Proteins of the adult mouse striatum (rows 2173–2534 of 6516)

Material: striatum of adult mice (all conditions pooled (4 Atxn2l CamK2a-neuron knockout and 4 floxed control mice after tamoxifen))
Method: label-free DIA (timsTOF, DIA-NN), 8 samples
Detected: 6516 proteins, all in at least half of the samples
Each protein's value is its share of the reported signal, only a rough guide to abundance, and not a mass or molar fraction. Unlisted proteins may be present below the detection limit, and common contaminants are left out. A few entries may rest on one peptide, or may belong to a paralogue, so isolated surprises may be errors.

CKAP4: 57 ppm
NCKIPSD: 57 ppm
RAE1: 57 ppm
CAPN5: 57 ppm
HSCB: 57 ppm
FAIM: 57 ppm
PCBD2: 57 ppm
ADGRB3: 56 ppm
ACOT11: 56 ppm
ASIC1: 56 ppm
ALDH18A1: 56 ppm
AGFG2: 56 ppm
UBAP2L: 56 ppm
HCFC1: 56 ppm
CAMSAP2: 56 ppm
HIP1R: 56 ppm
GOLGA7: 56 ppm
GSTA2: 56 ppm
ZDHHC5: 56 ppm
ATP5IF1: 56 ppm
CACNA1E: 56 ppm
TJP2: 56 ppm
UBFD1: 56 ppm
PDK1: 56 ppm
LGALS1: 56 ppm
PTPN4: 56 ppm
DYNC2H1: 56 ppm
AGTPBP1: 55 ppm
TECPR1: 55 ppm
KIF5A: 55 ppm
NRIP2: 55 ppm
STT3B: 55 ppm
ANKFY1: 55 ppm
SSR4: 55 ppm
CTNNBL1: 55 ppm
CAMSAP1: 55 ppm
NCBP1: 55 ppm
DOCK7: 55 ppm
LSM7: 55 ppm
NCBP2: 55 ppm
CLIC1: 55 ppm
THNSL1: 55 ppm
CCDC47: 55 ppm
MIA2: 55 ppm
TMEM178A (Transmembrane protein 178A) from Apteryx mantelli: 55 ppm
SRP14: 55 ppm
ARHGEF12: 55 ppm
FAM171A2 (Family with sequence similarity 171 member A2) from Macaca nemestrina: 55 ppm
RAB3GAP2: 55 ppm
TRAPPC6B: 55 ppm
GK: 54 ppm
SYT6: 54 ppm
DAAM2: 54 ppm
CAMSAP3: 54 ppm
INPP5F: 54 ppm
DKC1: 54 ppm
SYT5: 54 ppm
SEMA7A: 54 ppm
CPNE1: 54 ppm
UBE2J1: 54 ppm
ACIN1: 54 ppm
AP3S1: 54 ppm
DOCK3: 54 ppm
SS18L1: 54 ppm
STRBP: 54 ppm
ACAD9: 54 ppm
IMPDH1: 54 ppm
U2AF1: 54 ppm
NISCH: 54 ppm
SHANK1: 54 ppm
LUC7L3: 54 ppm
VPS53: 54 ppm
LIMCH1: 54 ppm
SCN1A: 54 ppm
ACSL3: 53 ppm
FAM98A: 53 ppm
UBL5: 53 ppm
EXOC3: 53 ppm
ADCY8: 53 ppm
SF3A2: 53 ppm
FBXL17: 53 ppm
ANKRD63: 53 ppm
CACNB3: 53 ppm
MCRIP1: 53 ppm
ECPAS: 53 ppm
DHRS1: 53 ppm
ILF2: 53 ppm
MPP3: 53 ppm
PTGR2: 53 ppm
BSDC1: 53 ppm
TTBK1: 53 ppm
CLVS1: 53 ppm
UPRT: 53 ppm
GABARAP: 53 ppm
PAM: 53 ppm
VPS41: 53 ppm
DNAJA3: 53 ppm
EPHA4: 53 ppm
PSMD5: 52 ppm
TAGLN2: 52 ppm
MRPL15: 52 ppm
GRIA3: 52 ppm
GRM2: 52 ppm
RAB39B: 52 ppm
PTK2: 52 ppm
TMEM178B (Transmembrane protein 178B isoform X1) from Lepidothrix coronata: 52 ppm
TXNDC5: 52 ppm
NIT1: 52 ppm
MECR: 52 ppm
RWDD1: 52 ppm
EDIL3: 52 ppm
RALGAPA1: 52 ppm
GOLGA1: 52 ppm
SSR1: 52 ppm
GTPBP1: 52 ppm
GNAI3: 52 ppm
FEZ1: 52 ppm
ARL8A: 52 ppm
DHDH: 52 ppm
GFUS: 52 ppm
GABRG2: 52 ppm
SF3B3: 52 ppm
DOCK4: 52 ppm
ITGA6: 52 ppm
KCNQ2: 52 ppm
LYRM9: 52 ppm
GBE1: 51 ppm
BAG5: 51 ppm
PIANP: 51 ppm
DNAJB2: 51 ppm
EIF4G3: 51 ppm
TUSC3: 51 ppm
ANXA11: 51 ppm
ERI3: 51 ppm
RGS10: 51 ppm
DCAKD: 51 ppm
LCP1: 51 ppm
REXO2: 51 ppm
PPP1R13B: 51 ppm
HOMER2: 51 ppm
ATRN: 51 ppm
SF3A3: 51 ppm
ENPP4: 51 ppm
TAOK2: 51 ppm
KCNAB1: 51 ppm
RGS3: 51 ppm
KMT2D: 51 ppm
PTEN: 51 ppm
ARHGAP5: 51 ppm
RNF13: 51 ppm
TTC1: 51 ppm
SRSF4: 51 ppm
ACADS: 51 ppm
DIAPH1: 51 ppm
ZZEF1: 51 ppm
ATG7: 51 ppm
PLPPR4: 50 ppm
SDHAF4: 50 ppm
CHMP5: 50 ppm
YLPM1: 50 ppm
ADAM11: 50 ppm
TIAM2: 50 ppm
RASA3: 50 ppm
TMED4: 50 ppm
GRK2: 50 ppm
ITIH2: 50 ppm
LARP1: 50 ppm
MARK4: 50 ppm
VPS37C: 50 ppm
DGKI: 50 ppm
LYPD1: 50 ppm
HECTD4: 50 ppm
CCDC93: 50 ppm
C2CD4C: 50 ppm
ERO1A: 50 ppm
AIDA: 50 ppm
OSGEP: 50 ppm
GGA3: 50 ppm
CRELD1: 50 ppm
SH3KBP1: 50 ppm
GNS: 50 ppm
HTT: 50 ppm
ACADSB: 50 ppm
DMXL1: 50 ppm
CUL4A: 50 ppm
PIK3R1: 50 ppm
SNX3: 50 ppm
REPS1: 50 ppm
MTMR10: 50 ppm
ABCE1: 50 ppm
ACSS2: 50 ppm
EIF3F: 50 ppm
SPECC1: 50 ppm
LNPK: 50 ppm
ILKAP: 50 ppm
PLCG1: 49 ppm
ESYT1: 49 ppm
SRC: 49 ppm
STK38L: 49 ppm
PNN: 49 ppm
STXBP5: 49 ppm
AFG1L: 49 ppm
TBCK: 49 ppm
CEPT1: 49 ppm
NAMPT: 49 ppm
CNTNAP4: 49 ppm
AFDN: 49 ppm
GATAD2B: 49 ppm
RTCA: 49 ppm
EIF3M: 49 ppm
ADGRB1: 49 ppm
SYVN1: 49 ppm
SRP9: 49 ppm
SEC23IP: 49 ppm
CNOT9: 49 ppm
SH2D5: 49 ppm
SCN2B: 49 ppm
ITGAV: 48 ppm
SUPT16H: 48 ppm
ACBD3: 48 ppm
FRMD8: 48 ppm
PPTC7: 48 ppm
RUFY1: 48 ppm
ABCB8: 48 ppm
CDC34: 48 ppm
TIMM50: 48 ppm
YME1L1: 48 ppm
SEC62: 48 ppm
FAM171A1 (Protein FAM171A1 isoform X2) from Camelus bactrianus: 48 ppm
RAB31: 48 ppm
BCR: 48 ppm
ARHGAP23: 48 ppm
TTLL12: 48 ppm
CLIC6: 48 ppm
FIBP: 48 ppm
DDHD1: 48 ppm
TRA2B: 48 ppm
POLR2E: 48 ppm
fam234a (Family with sequence similarity 234 member A) from Myripristis murdjan: 48 ppm
WDR26: 48 ppm
NHSL2: 48 ppm
EDNRB: 48 ppm
LYRM4: 48 ppm
UBE2B: 48 ppm
C11orf68: 48 ppm
IGSF1: 47 ppm
NRXN2: 47 ppm
DGLUCY: 47 ppm
IQSEC3: 47 ppm
DIP2C: 47 ppm
FTO: 47 ppm
SNX16: 47 ppm
CDC37L1: 47 ppm
PIP4P2: 47 ppm
NHERF2: 47 ppm
VMP1: 47 ppm
GRM7: 47 ppm
CPNE7: 47 ppm
TRAPPC9: 47 ppm
TNC: 47 ppm
RGS12: 47 ppm
NF2: 47 ppm
FNTA: 47 ppm
OSBP2: 47 ppm
COPG2: 47 ppm
KCND2: 47 ppm
LRRC73: 47 ppm
ARFGEF3: 47 ppm
WBP11: 47 ppm
ABCB6: 46 ppm
AK2: 46 ppm
ACSF2: 46 ppm
PLXNB2: 46 ppm
CSDC2: 46 ppm
MMGT1: 46 ppm
MON2: 46 ppm
CPT2: 46 ppm
BTBD8: 46 ppm
P4HA1: 46 ppm
TRAPPC3: 46 ppm
PPP2R2D: 46 ppm
ATP9A: 46 ppm
NRAS: 46 ppm
PRKCI: 46 ppm
PICK1: 46 ppm
MAP1S: 46 ppm
GLYR1: 46 ppm
SORCS3: 46 ppm
NUFIP2: 46 ppm
C1orf198 (Chromosome 1 open reading frame 198) from Moschus moschiferus: 46 ppm
ISOC1: 46 ppm
STARD10: 46 ppm
RPRD1B: 46 ppm
WDR5: 46 ppm
MIA3: 46 ppm
PPM1G: 46 ppm
SRGAP2: 46 ppm
SNX30: 46 ppm
PPP1R12C: 46 ppm
COQ4: 46 ppm
PEF1: 46 ppm
GOLPH3: 46 ppm
ARF1: 46 ppm
FAAH: 46 ppm
FSD1L: 46 ppm
HMGB3: 45 ppm
LSM3: 45 ppm
PIP4P1: 45 ppm
ADCYAP1: 45 ppm
SH3GL1: 45 ppm
TNPO3: 45 ppm
NRDC: 45 ppm
ASAH1: 45 ppm
TTC9: 45 ppm
RCC2: 45 ppm
RUNDC3A: 45 ppm
HERC4: 45 ppm
ACSL4: 45 ppm
KATNB1: 45 ppm
GNPDA1: 45 ppm
FNTB: 45 ppm
RIMBP2: 45 ppm
RAB4B: 45 ppm
ZNF330: 45 ppm
COPZ1: 45 ppm
ALPL: 45 ppm
GK2: 45 ppm
TMED8: 45 ppm
OBI1: 45 ppm
ARVCF: 45 ppm
MRPL39: 45 ppm
CBLN1: 45 ppm
AGFG1: 45 ppm
RCAN2: 45 ppm
FRG1: 45 ppm
RAD21: 44 ppm
SRSF10: 44 ppm
WDR82: 44 ppm
ARHGEF9: 44 ppm
GLT1D1: 44 ppm
RAB30: 44 ppm
HIKESHI: 44 ppm
OCRL: 44 ppm
FBXO3: 44 ppm
FBXO22: 44 ppm
SART3: 44 ppm
ACTG2: 44 ppm
TOP1: 44 ppm
STAU1: 44 ppm
IGSF8: 44 ppm
PLXNC1: 44 ppm
PYGL: 44 ppm
NKIRAS2: 44 ppm
NPTXR: 44 ppm
NUMB: 44 ppm
SCAI: 44 ppm
SPARCL1: 44 ppm
KATNAL1: 44 ppm
CACNA1C: 44 ppm
GMDS: 44 ppm
ATXN10: 44 ppm
WFS1: 44 ppm